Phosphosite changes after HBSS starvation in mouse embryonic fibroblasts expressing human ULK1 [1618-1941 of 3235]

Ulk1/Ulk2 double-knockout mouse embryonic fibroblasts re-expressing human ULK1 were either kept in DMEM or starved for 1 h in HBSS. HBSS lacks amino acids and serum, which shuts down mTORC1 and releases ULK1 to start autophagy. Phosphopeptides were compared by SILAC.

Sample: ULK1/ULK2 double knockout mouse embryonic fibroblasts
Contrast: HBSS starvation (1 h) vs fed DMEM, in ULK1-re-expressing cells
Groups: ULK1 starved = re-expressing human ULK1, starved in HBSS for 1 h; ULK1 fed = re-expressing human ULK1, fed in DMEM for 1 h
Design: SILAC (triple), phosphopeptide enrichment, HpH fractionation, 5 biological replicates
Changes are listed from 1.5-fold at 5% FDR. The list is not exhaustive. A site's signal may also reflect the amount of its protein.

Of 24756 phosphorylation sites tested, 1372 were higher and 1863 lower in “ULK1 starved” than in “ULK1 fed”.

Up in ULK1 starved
Symbol	Site	Accession	Fold change	Same direction in	q
Rnf20	S138	Q5DTM8	1.7x	5/5	0.009
Synpo	S512	Q8CC35	1.7x	5/5	0.02
Chd6	S1343	A3KFM7	1.7x	5/5	0.03
Cope	S10	O89079	1.7x	5/5	0.02
Wdr4	T48	Q9EP82	1.7x	4/4	0.03
Mki67	S2390	E9PVX6	1.7x	5/5	0.03
Huwe1	S1370	Q7TMY8	1.7x	4/4	0.03
Pex14	S274	Q9R0A0	1.7x	4/4	0.05
Map3k20	S638	Q9ESL4	1.7x	5/5	0.01
Srbd1	S165	Q497V5	1.7x	5/5	0.02
Mtcl2	S1251	E1U8D0	1.7x	5/5	0.009
Ubr4	S619	A2AN08	1.7x	5/5	0.009
Ppp6r1	S745	Q7TSI3	1.7x	5/5	0.02
Gbf1	T320	Q6DFZ1	1.7x	4/4	0.02
Steap1	S32	Q9CWR7	1.7x	5/5	0.04
Acp6	S400	Q8BP40	1.7x	4/4	0.02
Myh9	S1713	Q8VDD5	1.7x	3/3	0.03
Fam53b	S119	Q8BGR5	1.7x	3/3	0.04
Vhl	S7	P40338	1.7x	5/5	0.01
Wdr62	S32	Q3U3T8	1.7x	4/4	0.03
Herc1	T2720	E9PZP8	1.7x	3/3	0.03
Srrm2	S375	Q8BTI8	1.7x	5/5	0.02
Zfp62	S881	Q8C827	1.7x	5/5	0.02
Srp72	S524	F8VQC1	1.7x	5/5	0.01
Ddx39b	T172	Q9Z1N5	1.7x	5/5	0.03
R3hcc1	S296	Q8BSI6	1.7x	4/4	0.02
Clint1	S465	Q99KN9	1.7x	4/4	0.02
Trps1	S1081	Q925H1	1.7x	5/5	0.04
Nes	S235	Q6P5H2	1.7x	4/4	0.03
Chd1	S1396	P40201	1.7x	4/4	0.02
Mapk8ip3	S1192	Q9ESN9	1.7x	5/5	0.01
Eri1	S30	Q7TMF2	1.7x	5/5	0.01
Atxn1l	S206	P0C7T6	1.7x	3/3	0.05
Cep43	S160	Q66JX5	1.7x	5/5	0.01
Tns3	S934	Q5SSZ5	1.7x	5/5	0.009
Fam83h	S637	Q148V8	1.7x	5/5	0.009
Cic	S766	Q924A2	1.7x	5/5	0.01
Nup88	S710	Q8CEC0	1.7x	5/5	0.01
Asap3	S786	Q5U464	1.7x	4/4	0.02
Dennd5a	T839	Q6PAL8	1.7x	3/3	0.04
Amacr	S39	O09174	1.7x	5/5	0.03
Amot	S311	Q8VHG2	1.7x	4/4	0.02
Ppp1r10	S570	Q80W00	1.7x	3/3	0.04
Ston1	S189	Q8CDJ8	1.7x	5/5	0.04
Phf23	S147	Q8BSN5	1.7x	3/3	0.04
Bin1	S334	O08539	1.7x	4/4	0.02
Sh3bp1	S589	P55194	1.7x	5/5	0.01
Ice2	S322	Q3UZ18	1.7x	3/3	0.05
Hspd1	S70	P63038	1.7x	5/5	0.04
Atxn1l	S359	P0C7T6	1.7x	5/5	0.03
Tgfb1i1	T33	Q62219	1.7x	5/5	0.02
Ecscr	S207	Q3TZW0	1.7x	4/4	0.05
Map1a	S1648	Q9QYR6	1.7x	5/5	0.009
Lrif1	T717	Q8CDD9	1.7x	3/3	0.03
Dus2	T338	Q9D7B1	1.7x	5/5	0.04
Ank2	S1851	Q8C8R3	1.7x	5/5	0.02
Myof	T1768	Q69ZN7	1.7x	5/5	0.03
Ccdc82	S107	Q6PG04	1.7x	3/3	0.03
Ranbp2	S3036	Q9ERU9	1.7x	5/5	0.01
Kif4	S788	P33174	1.7x	5/5	0.01
Dtnb	S364	O70585	1.7x	5/5	0.01
Uba1	S21	Q02053	1.7x	5/5	0.05
Copa	S814	Q8CIE6	1.7x	5/5	0.02
Ercc5	S510	P35689	1.7x	5/5	0.02
Pelp1	S13	Q9DBD5	1.7x	5/5	0.01
Kdm3b	S554	Q6ZPY7	1.7x	3/3	0.05
Mastl	S545	Q8C0P0	1.7x	4/4	0.02
Herc1	S2543	E9PZP8	1.7x	3/3	0.04
Cep170b	S1032	Q80U49	1.7x	5/5	0.02
Cap1	S307	P40124	1.7x	5/5	0.02
Numa1	S1812	E9Q7G0	1.7x	5/5	0.02
Klhl26	S430	Q8BGY4	1.7x	5/5	0.02
Ncapg	S899	E9PWG6	1.7x	5/5	0.01
Msl2	S566	Q69ZF8	1.7x	5/5	0.03
Tomm34	S8	Q9CYG7	1.7x	3/3	0.03
Cdc42bpa	S1708	Q3UU96	1.7x	5/5	0.02
Flnb	T306	Q80X90	1.7x	4/4	0.03
Rb1cc1	S1087	Q9ESK9	1.7x	5/5	0.02
Cmc2	S71	Q8K199	1.7x	3/3	0.05
Arfgef1	S1076	G3X9K3	1.7x	5/5	0.01
Mtcl2	S1160	E1U8D0	1.7x	5/5	0.03
Kif7	S900	B7ZNG0	1.7x	5/5	0.01
Arhgap1	S27	Q5FWK3	1.7x	5/5	0.05
Phldb2	S536	Q8K1N2	1.7x	5/5	0.04
Med1	S1477	Q925J9	1.7x	3/3	0.04
Dlgap5	S763	Q8K4R9	1.7x	3/3	0.03
Ndc1	S499	Q8VCB1	1.7x	4/4	0.02
Smcr8	S486	Q3UMB5	1.7x	4/4	0.04
Eif6	S235	O55135	1.7x	5/5	0.03
Tp53bp1	S778	P70399	1.7x	4/4	0.02
Helz	S1317	Q6DFV5	1.7x	5/5	0.01
Cep170b	S819	Q80U49	1.7x	5/5	0.01
Mast4	S1417	Q811L6	1.7x	5/5	0.01
Asf1a	S166	Q9CQE6	1.7x	5/5	0.02
Kiaa0232	S226	Q80U59	1.7x	4/4	0.04
Dst	S4987	Q91ZU6	1.7x	5/5	0.03
Pcm1	S1777	Q9R0L6	1.7x	5/5	0.04
Gtf3c1	S1890	Q8K284	1.7x	5/5	0.02
Arhgap17	S574	Q3UIA2	1.7x	5/5	0.02
Slk	S484	O54988	1.7x	4/4	0.03
Fez2	S190	Q6TYB5	1.7x	5/5	0.04
Sh3kbp1	S546	Q8R550	1.7x	3/3	0.04
Nes	T158	Q6P5H2	1.7x	5/5	0.03
Ctu1	S378	Q99J10	1.7x	5/5	0.02
Lrrfip1	S501	Q3UZ39	1.7x	5/5	0.01
Atrx	S801	Q61687	1.7x	5/5	0.03
Prpf38b	S523	Q80SY5	1.7x	4/4	0.03
C2cd2l	S613	Q80X80	1.7x	4/4	0.03
Flnb	Y1687	Q80X90	1.7x	5/5	0.03
Fzd6	S526	Q61089	1.7x	5/5	0.02
Flna	S1630	Q8BTM8	1.7x	5/5	0.01
Impdh2	S160	P24547	1.7x	5/5	0.01
Mtmr2	S24	Q9Z2D1	1.7x	4/4	0.02
Mia2	S1131	Q91ZV0	1.7x	5/5	0.01
Rb1cc1	T238	Q9ESK9	1.7x	5/5	0.02
Optn	S184	Q8K3K8	1.7x	3/3	0.05
Fzd6	S656	Q61089	1.7x	3/3	0.04
Gapvd1	S944	Q6PAR5	1.7x	5/5	0.05
Raf1	S244	Q99N57	1.7x	4/4	0.03
Ubxn7	S266	Q6P5G6	1.7x	4/4	0.04
Copa	S824	Q8CIE6	1.7x	4/4	0.02
Hps5	S461	P59438	1.7x	4/4	0.03
Anapc1	S703	P53995	1.7x	5/5	0.02
Farp1	S20	F8VPU2	1.7x	5/5	0.02
Matr3	S206	Q8K310	1.7x	5/5	0.01
Tns3	S1436	Q5SSZ5	1.7x	5/5	0.02
Dennd5b	S833	A2RSQ0	1.7x	5/5	0.02
Spart	S126	Q8R1X6	1.7x	5/5	0.01
Pum1	S124	Q80U78	1.7x	5/5	0.01
Ints1	S1329	Q6P4S8	1.7x	5/5	0.01
Srrm2	S1400	Q8BTI8	1.7x	5/5	0.02
Zbtb37	S467	Q8C3U9	1.7x	5/5	0.009
Rab14	S180	Q91V41	1.6x	5/5	0.02
Zc3h4	T1268	Q6ZPZ3	1.6x	5/5	0.01
Mia2	S699	Q91ZV0	1.6x	5/5	0.01
Nes	S623	Q6P5H2	1.6x	5/5	0.01
Arhgap12	S213	Q8C0D4	1.6x	5/5	0.01
Cast	S81	P51125	1.6x	4/4	0.03
Ogfr	S361	Q99PG2	1.6x	5/5	0.01
Ogfr	S359	Q99PG2	1.6x	5/5	0.01
Klc4	S565	Q9DBS5	1.6x	5/5	0.01
Ncapd2	S589	Q8K2Z4	1.6x	5/5	0.03
Lrrfip1	S302	Q3UZ39	1.6x	5/5	0.02
Rpl28	S115	P41105	1.6x	5/5	0.03
Tsc1	S535	Q9EP53	1.6x	5/5	0.03
Dync1li1	S207	Q8R1Q8	1.6x	5/5	0.009
Lmna	S403	P48678	1.6x	5/5	0.01
Zfpl1	S189	Q9DB43	1.6x	5/5	0.01
Map4k4	S824	P97820	1.6x	5/5	0.01
Zfyve19	S378	Q9DAZ9	1.6x	4/4	0.03
Rb1cc1	S623	Q9ESK9	1.6x	5/5	0.02
Iqsec1	S251	Q8R0S2	1.6x	5/5	0.04
Cops3	S423	O88543	1.6x	4/4	0.03
Wdr83os	T3	Q6ZWX0	1.6x	5/5	0.01
Eprs1	S1350	Q8CGC7	1.6x	3/3	0.04
Nelfa	T157	Q8BG30	1.6x	5/5	0.01
Klc1	S520	O88447	1.6x	5/5	0.03
Gapvd1	S914	Q6PAR5	1.6x	5/5	0.01
Atg14	S9	Q8CDJ3	1.6x	4/5	0.04
Kif1b	S1454	Q60575	1.6x	5/5	0.02
Sirt2	S372	Q8VDQ8	1.6x	5/5	0.02
Eif4a3	T163	Q91VC3	1.6x	5/5	0.01

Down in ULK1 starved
Gene	Residue	Accession	Fold change	Same direction in	q
Nedd1	S411	P33215	2.1x	5/5	0.03
Rasal2	S182	E9PW37	2.1x	5/5	0.01
Dnmt1	S254	P13864	2.1x	5/5	0.01
Srsf5	S245	O35326	2.1x	4/4	0.02
Dtl	T196	Q3TLR7	2.1x	5/5	0.01
Sox5	S414	P35710	2.1x	5/5	0.02
Iws1	S307	Q8C1D8	2.1x	4/4	0.04
Fgd6	S583	Q69ZL1	2.1x	5/5	0.009
Nucks1	S195	Q80XU3	2.1x	3/3	0.05
Yif1b	T12	Q9CX30	2.1x	5/5	0.04
Cep170b	S419	Q80U49	2.1x	5/5	0.02
Hivep3	S248	A2A884	2.1x	3/3	0.04
Phldb1	S683	Q6PDH0	2.1x	5/5	0.008
Znf521	S546	Q6KAS7	2.1x	5/5	0.01
Haspin	S255	Q9Z0R0	2.1x	5/5	0.03
Adgre5	S814	Q9Z0M6	2.1x	4/4	0.02
Arhgap23	S550	Q69ZH9	2.1x	4/4	0.04
Wiz	S1016	O88286	2.1x	5/5	0.01
Jpt2	S30	Q6PGH2	2.1x	5/5	0.02
Anks1a	S461	P59672	2.1x	5/5	0.009
Ubr5	S630	Q80TP3	2.1x	4/4	0.03
Ybx1	S207	P62960	2.1x	5/5	0.02
Champ1	S394	Q8K327	2.1x	5/5	0.02
Xaf1	S128	Q5NBU8	2.1x	5/5	0.01
Sipa1l2	S1461	Q80TE4	2.1x	5/5	0.01
Atr	S438	Q9JKK8	2.1x	3/3	0.04
Prag1	S687	Q571I4	2.1x	4/4	0.04
Pdcd4	S457	Q61823	2.1x	5/5	0.01
Larp1	T701	Q6ZQ58	2.1x	5/5	0.01
Rhbdf2	S298	Q80WQ6	2.1x	5/5	0.01
Nr3c1	S284	P06537	2.1x	5/5	0.01
Arfgap3	T202	Q9D8S3	2.1x	5/5	0.04
Larp1b	S78	A0A0A6YXJ7	2.1x	4/4	0.03
Tbx18	S123	Q9EPZ6	2.1x	4/4	0.02
Taf9	S149	Q8VI33	2.1x	5/5	0.01
Cenpc	S154	P49452	2.1x	4/4	0.03
Pxn	S340	Q8VI36	2.1x	3/3	0.03
Mast4	S2549	Q811L6	2.1x	4/4	0.01
Cbx5	S93	Q61686	2.1x	5/5	0.01
Zc3h11a	S289	Q6NZF1	2.1x	5/5	0.02
Tns3	S894	Q5SSZ5	2.1x	5/5	0.01
Lmna	S404	P48678	2.1x	5/5	0.01
Sorbs3	S594	Q9R1Z8	2.1x	4/4	0.02
Slc1a3	S512	P56564	2.1x	5/5	0.02
Prag1	S802	Q571I4	2.1x	5/5	0.02
Rsl1d1	S408	Q8BVY0	2.1x	4/5	0.04
Tapbp	S454	Q9R233	2.1x	4/4	0.02
Eif4g1	S1196	Q6NZJ6	2.1x	5/5	0.009
Slc27a1	S468	Q60714	2.1x	3/3	0.03
Clock	S427	O08785	2.1x	5/5	0.01
Pkd2	S70	O35245	2.1x	5/5	0.02
Pip5k1c	S554	O70161	2.1x	5/5	0.01
Sod1	S108	P08228	2.1x	5/5	0.02
Crybg1	T1029	A0A0G2JG52	2.1x	5/5	0.03
Irx1	S298	P81068	2.1x	5/5	0.01
Xaf1	S127	Q5NBU8	2.1x	5/5	0.01
Dennd2a	S327	Q8C4S8	2.1x	5/5	0.01
Steap3	S20	Q8CI59	2.1x	5/5	0.03
Zeb2	S731	Q9R0G7	2.1x	5/5	0.02
Champ1	S345	Q8K327	2.1x	5/5	0.008
Rnf168	S197	Q80XJ2	2.1x	5/5	0.009
Bcl9	S104	Q9D219	2.1x	5/5	0.01
Sec61b	S7	Q9CQS8	2.1x	3/3	0.03
Nsd3	S457	Q6P2L6	2x	3/3	0.03
Hivep3	S710	A2A884	2x	5/5	0.03
Lin54	T280	Q571G4	2x	5/5	0.02
Cdk14	S123	O35495	2x	4/4	0.05
Nvl	S201	Q9DBY8	2x	5/5	0.03
Cfl1	S3	P18760	2x	5/5	0.03
Spag9	T292	Q58A65	2x	4/4	0.04
Nfic	S337	P70255	2x	5/5	0.03
Ddx50	S85	Q99MJ9	2x	5/5	0.01
Macir	S167	Q8VEB3	2x	4/4	0.02
Pds5b	T1368	Q4VA53	2x	5/5	0.009
Mylk	S263	Q6PDN3	2x	3/3	0.04
Irs1	S378	P35569	2x	5/5	0.03
Mafk	T127	Q61827	2x	4/4	0.04
Stau1	S375	Q9Z108	2x	4/4	0.03
Cep170	S463	Q6A065	2x	5/5	0.01
Gja1	S296	P23242	2x	4/5	0.04
Bcl9	S62	Q9D219	2x	4/4	0.02
Dtl	T191	Q3TLR7	2x	4/4	0.03
Rhbdf1	S8	Q6PIX5	2x	5/5	0.03
Rrp15	S11	Q9CYX7	2x	5/5	0.02
Heca	S269	Q3V1N5	2x	4/4	0.02
Rapgef2	S1079	Q8CHG7	2x	4/4	0.04
Ybx3	S126	Q9JKB3	2x	3/3	0.04
Kmt2a	S195	P55200	2x	5/5	0.02
Chd7	S2945	A2AJK6	2x	4/4	0.03
Eepd1	S204	Q3TGW2	2x	3/3	0.04
Foxd2	S369	O35392	2x	5/5	0.009
Sub1	S56	P11031	2x	3/3	0.05
Incenp	T388	Q9WU62	2x	5/5	0.04
Nfic	S343	P70255	2x	5/5	0.02
Tbc1d4	S3	Q8BYJ6	2x	5/5	0.02
Arhgap31	S800	A6X8Z5	2x	4/4	0.03
Nifk	T257	Q91VE6	2x	4/4	0.03
H1-3	S37	P43277	2x	5/5	0.01
Exo1	S508	Q9QZ11	2x	5/5	0.05
Nudc	T99	O35685	2x	4/4	0.04
Adgrl2	S1423	Q8JZZ7	2x	5/5	0.04
Gab2	S143	Q9Z1S8	2x	5/5	0.04
Rlim	S163	Q9WTV7	2x	5/5	0.01
Tcf12	S583	Q61286	2x	4/4	0.02
Mylk	S1801	Q6PDN3	2x	5/5	0.02
Klf3	S78	Q60980	2x	3/3	0.04
Cpeb4	S332	Q7TN98	2x	4/4	0.02
Hdgfl2	S659	Q3UMU9	2x	4/4	0.01
Irs1	S325	P35569	2x	5/5	0.02
Kmt2a	S179	P55200	2x	4/4	0.02
Plekhg3	S904	Q4VAC9	2x	5/5	0.01
Thrap3	S238	Q569Z6	2x	5/5	0.01
Mxra7	S125	Q9CZH7	2x	5/5	0.03
Sptan1	S1364	P16546	2x	5/5	0.02
Zmat1	S162	Q3V0C1	2x	4/4	0.04
Runx1	S21	Q03347	2x	5/5	0.008
Rev1	S291	Q920Q2	2x	4/4	0.03
Ddx24	S170	Q9ESV0	2x	5/5	0.02
Limd1	S308	Q9QXD8	2x	5/5	0.01
Mki67	S1152	E9PVX6	2x	5/5	0.03
Msh6	S285	P54276	2x	4/4	0.02
Emsy	S1079	Q8BMB0	2x	3/3	0.03
Tbx3	S456	P70324	2x	5/5	0.01
Cmip	S377	Q9D486	2x	4/4	0.02
Ppp1r13l	S113	Q5I1X5	2x	4/4	0.03
Camk2d	T331	Q6PHZ2	2x	5/5	0.009
Znf609	T721	Q8BZ47	2x	5/5	0.01
Hapstr1	S212	Q14AM7	2x	4/4	0.03
Cd44	T756	P15379	2x	5/5	0.02
Tanc2	S5	A2A690	2x	5/5	0.05
Mideas	S628	E9Q2I4	2x	3/3	0.03
Eif4ebp1	S2	Q60876	2x	4/4	0.04
Tanc2	S1549	A2A690	2x	5/5	0.02
Ppp1r18	S224	Q8BQ30	2x	5/5	0.02
Srrm2	S402 and/or S406	Q8BTI8	2x	3/3	0.03
Srrm2	S435	Q8BTI8	2x	5/5	0.01
Palld	S648	Q9ET54	2x	5/5	0.01
Pbrm1	S636	Q8BSQ9	2x	5/5	0.02
Cdyl	S203	Q9WTK2	2x	4/4	0.03
Tap1	S464	P21958	2x	5/5	0.02
Ung	S23	P97931	2x	5/5	0.01
Add2	S11	Q9QYB8	2x	3/3	0.04
Pds5b	S1166	Q4VA53	2x	5/5	0.009
Phldb1	S463	Q6PDH0	2x	5/5	0.01
Psip1	T141	Q99JF8	2x	5/5	0.02
Sun2	S106	Q8BJS4	2x	5/5	0.03
Znf574	T152	Q8BY46	2x	4/4	0.05
Srrm2	S1604	Q8BTI8	2x	5/5	0.02
Nopchap1	S143	Q9CX66	2x	5/5	0.02
Rnf4	S99	Q9QZS2	2x	5/5	0.01
Gstm5	S121	P48774	2x	3/3	0.05
Pxn	S261	Q8VI36	2x	5/5	0.03
Ankrd11	S838	E9Q4F7	2x	5/5	0.01
Acaca	S5	Q5SWU9	2x	5/5	0.01
Crybg1	S1026	A0A0G2JG52	2x	5/5	0.02
Pcbp1	S264	P60335	2x	5/5	0.02
Ndel1	S198	Q9ERR1	2x	5/5	0.01
Bcl9l	S972	Q67FY2	2x	5/5	0.01
Synm	S599	Q70IV5	2x	5/5	0.02
Cbx5	S14	Q61686	2x	4/4	0.02
Nisch	S543	Q80TM9	2x	5/5	0.01
Tomm22	S15	Q9CPQ3	2x	5/5	0.02